MGAL_10B045249 26S proteasome regulatory subunit T5 in Mytilus galloprovincialis

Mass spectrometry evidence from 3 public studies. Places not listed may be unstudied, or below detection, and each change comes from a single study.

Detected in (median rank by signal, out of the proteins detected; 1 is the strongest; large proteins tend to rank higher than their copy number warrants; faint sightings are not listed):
- oocytes: #190 of 2700 (1 study)
- gill: #450 of 3600 (1 study)
- hemocytes: #410 of 1100 (1 study)